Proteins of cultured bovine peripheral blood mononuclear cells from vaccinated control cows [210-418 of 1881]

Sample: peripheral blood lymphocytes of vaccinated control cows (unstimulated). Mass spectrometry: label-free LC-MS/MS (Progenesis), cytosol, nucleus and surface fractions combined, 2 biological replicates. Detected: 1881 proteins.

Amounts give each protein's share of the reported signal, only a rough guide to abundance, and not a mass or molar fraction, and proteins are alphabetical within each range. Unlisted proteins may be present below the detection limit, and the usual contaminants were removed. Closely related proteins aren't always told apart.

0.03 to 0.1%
A1L528_BOVIN
A2VE30_BOVIN
A4IFD1_BOVIN
A5D7E6_BOVIN
A5D973_BOVIN
A5PJE3_BOVIN
A5PJQ1_BOVIN
A6H6Y0_BOVIN
A6H7J6_BOVIN
A6QLV1_BOVIN
A6QNL0_BOVIN
A6QNL5_BOVIN
A6QPX7_BOVIN
A6QQ11_BOVIN
A6QQP5_BOVIN
A7E307_BOVIN
A7E3V1_BOVIN
A7MBA2_BOVIN
A7Z065_BOVIN
ACADV_BOVIN (UniProtKB/Swiss-Prot)
ACLY (ATP-citrate synthase)
ACON_BOVIN (UniProtKB/Swiss-Prot)
AHNAK (HGNC Symbol)
API5 (EntrezGene)
AQP1_BOVIN (UniProtKB/Swiss-Prot)
AT5F1_BOVIN (UniProtKB/Swiss-Prot)
ATP1A1 (EntrezGene)
ATP5F1C (ATP synthase F(1) complex subunit gamma, mitochondrial)
C163A_BOVIN (UniProtKB/Swiss-Prot)
C4BPA_BOVIN (UniProtKB/Swiss-Prot)
CAN1_BOVIN (UniProtKB/Swiss-Prot)
CAND1 (Cullin-associated NEDD8-dissociated protein 1)
CAPZA1 (F-actin-capping protein subunit alpha-1)
CAT (Catalase)
CCT3 (T-complex protein 1 subunit gamma)
CD37_BOVIN (UniProtKB/Swiss-Prot)
CD46 (EntrezGene)
CFDP2 (EntrezGene)
COLGALT1 (Procollagen galactosyltransferase 1)
COPA (EntrezGene)
CS (Citrate synthase, mitochondrial)
CSK (Tyrosine-protein kinase CSK)
CYB5R3 (EntrezGene)
CYBB (NADPH oxidase 2)
CYC1 (Cytochrome c1, heme protein, mitochondrial)
DDOST (HGNC Symbol)
DDX3X (HGNC Symbol)
DYNC1H1 (HGNC Symbol)
E1BDM8_BOVIN
E1BFQ6_BOVIN
E1BIL2_BOVIN
EIF2S1 (Eukaryotic translation initiation factor 2 subunit 1)
EIF3B (Eukaryotic translation initiation factor 3 subunit B)
EIF4A1 (Eukaryotic initiation factor 4A-I)
EIF4A3 (Eukaryotic initiation factor 4A-III)
ENSBTAP00000002894
ENSBTAP00000019184
ENSBTAP00000019460
EPRS (HGNC Symbol)
F1MBQ8_BOVIN
F1MCF1_BOVIN
F1MEF6_BOVIN
F1MEN8_BOVIN
F1MJI7_BOVIN
F1MKH6_BOVIN
F1MMK2_BOVIN
F1MT51_BOVIN
F1MU48_BOVIN
F1MWD3_BOVIN
F1MYG5_BOVIN
F1N529_BOVIN
F1N6U4_BOVIN
FAM3C_BOVIN (UniProtKB/Swiss-Prot)
FASN (EntrezGene)
FMNL1 (HGNC Symbol)
GDIA_BOVIN (UniProtKB/Swiss-Prot)
GDIR1_BOVIN (UniProtKB/Swiss-Prot)
GDIR2_BOVIN (UniProtKB/Swiss-Prot)
GLU2B_BOVIN (UniProtKB/Swiss-Prot)
GLYM_BOVIN (UniProtKB/Swiss-Prot)
GOT2 (Aspartate aminotransferase, mitochondrial)
GSTP1_BOVIN (UniProtKB/Swiss-Prot)
HMGB2 (High mobility group protein B2)
HNRNPF (Heterogeneous nuclear ribonucleoprotein F)
HS71A_BOVIN (UniProtKB/Swiss-Prot)
ICAM1 (EntrezGene)
ICAM2 (HGNC Symbol)
ICOS_BOVIN (UniProtKB/Swiss-Prot)
IDO1 (EntrezGene)
ILF3 (HGNC Symbol)
IMMT (EntrezGene)
K2C4_BOVIN (UniProtKB/Swiss-Prot)
LAMP1_BOVIN (UniProtKB/Swiss-Prot)
LTA4H (Leukotriene A-4 hydrolase)
MATR3 (EntrezGene)
MDHC_BOVIN (UniProtKB/Swiss-Prot)
MYBBP1A (HGNC Symbol)
MYL6/MYL3 (Myosin light polypeptide 6)
MYO1G (HGNC Symbol)
NP1L1_BOVIN (UniProtKB/Swiss-Prot)
ODO1_BOVIN (UniProtKB/Swiss-Prot)
PCBP1_BOVIN (UniProtKB/Swiss-Prot)
PDXK (Pyridoxal kinase)
PFKP (HGNC Symbol)
PGAM1 (Phosphoglycerate mutase 1)
PHB1 (Prohibitin 1)
PHB2_BOVIN (UniProtKB/Swiss-Prot)
PLBD1 (Phospholipase B-like 1)
PNPH_BOVIN (UniProtKB/Swiss-Prot)
PPA1 (Inorganic pyrophosphatase)
PPIA (Peptidyl-prolyl cis-trans isomerase A)
PPP2CA/PPP2CB (Serine/threonine-protein phosphatase 2A catalytic subunit alpha isoform)
PRDX6 (Peroxiredoxin-6)
PRP19_BOVIN (UniProtKB/Swiss-Prot)
PSMD2 (26S proteasome non-ATPase regulatory subunit 2)
PSME2 (Proteasome activator complex subunit 2)
PTBP1 (Polypyrimidine tract-binding protein 1)
PYGL_BOVIN (UniProtKB/Swiss-Prot)
Q08DM3_BOVIN
Q29RH9_BOVIN
Q2HJ26_BOVIN
Q2KJ42_BOVIN
Q2KJJ4_BOVIN
Q2PQT6_BOVIN
Q3B7N3_BOVIN
Q3SZ00_BOVIN
Q3ZBG1_BOVIN
Q3ZBH5_BOVIN
Q3ZBS7_BOVIN
Q3ZBV6_BOVIN
Q58DR3_BOVIN
Q58DU3_BOVIN
Q5E949_BOVIN
Q5E970_BOVIN
Q5W5U3_BOVIN
Q7M2S2_BOVIN
Q9TRB9_BOVIN
RAN (HGNC Symbol)
RAP1A_BOVIN (UniProtKB/Swiss-Prot)
RAP1B (Ras-related protein Rap-1b)
RB11B_BOVIN (UniProtKB/Swiss-Prot)
RL11_BOVIN (UniProtKB/Swiss-Prot)
RL14_BOVIN (UniProtKB/Swiss-Prot)
RL18A_BOVIN (UniProtKB/Swiss-Prot)
RNH1 (EntrezGene)
ROA1_BOVIN (UniProtKB/Swiss-Prot)
RPL12 (Large ribosomal subunit protein uL11)
RPL30 (Large ribosomal subunit protein eL30)
RPL3L (Large ribosomal subunit protein uL3-like)
RPL6 (Large ribosomal subunit protein eL6)
RPN2_BOVIN (UniProtKB/Swiss-Prot)
RPS16 (Small ribosomal subunit protein uS9)
RPS9 (Small ribosomal subunit protein uS4)
RS11_BOVIN (UniProtKB/Swiss-Prot)
RS18_BOVIN (UniProtKB/Swiss-Prot)
RS2_BOVIN (UniProtKB/Swiss-Prot)
RS8_BOVIN (UniProtKB/Swiss-Prot)
RUVBL2 (EntrezGene)
S10A4_BOVIN (UniProtKB/Swiss-Prot)
SDS (EntrezGene)
SEPT6_BOVIN (UniProtKB/Swiss-Prot)
SEPTIN7 (Septin-7)
SERPINA1 (Alpha-1-antiproteinase)
SF3B1 (HGNC Symbol)
SFPQ (HGNC Symbol)
SLC25A3 (Solute carrier family 25 member 3)
SMARCA5 (EntrezGene)
SMC1A_BOVIN (UniProtKB/Swiss-Prot)
SMCHD1 (HGNC Symbol)
SNRPD1 (Small nuclear ribonucleoprotein Sm D1)
SPTA1 (HGNC Symbol)
SRSF2 (Serine/arginine-rich splicing factor 2)
SYNCRIP (HGNC Symbol)
TMED10 (Transmembrane emp24 domain-containing protein 10)
TPIS_BOVIN (UniProtKB/Swiss-Prot)
UQCRC1 (EntrezGene)
UQCRC2 (Cytochrome b-c1 complex subunit 2, mitochondrial)
VDAC3_BOVIN (UniProtKB/Swiss-Prot)
XDH (EntrezGene)
XPO1 (HGNC Symbol)

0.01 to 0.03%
A4IFT6_BOVIN
AKR1A1 (Aldo-keto reductase family 1 member A1)
ATP1B3 (Sodium/potassium-transporting ATPase subunit beta-3)
ATP5PO (ATP synthase peripheral stalk subunit OSCP, mitochondrial)
BLA-DQB (EntrezGene)
CAPN2 (Calpain-2 catalytic subunit)
CKAP4 (HGNC Symbol)
COPG (EntrezGene)
CORO7 (EntrezGene)
DDX1_BOVIN (UniProtKB/Swiss-Prot)
ENSBTAP00000022017
ENSBTAP00000042872
F1MKZ5_BOVIN
F1MQJ8_BOVIN
F1N0X9_BOVIN
F1N2T8_BOVIN
H11_BOVIN (UniProtKB/Swiss-Prot)
HSPB1 (Heat shock protein beta-1)
IQGAP2 (HGNC Symbol)
PLAUR (Urokinase plasminogen activator surface receptor)
PSMD3 (26S proteasome non-ATPase regulatory subunit 3)
Q1RMW3_BOVIN
Q24JZ8_BOVIN
RPS13 (Small ribosomal subunit protein uS15)
S10AA_BOVIN (UniProtKB/Swiss-Prot)
SFXN1_BOVIN (UniProtKB/Swiss-Prot)
SLC1A5 (Neutral amino acid transporter B(0))
SSRP1 (EntrezGene)
TRIM28 (HGNC Symbol)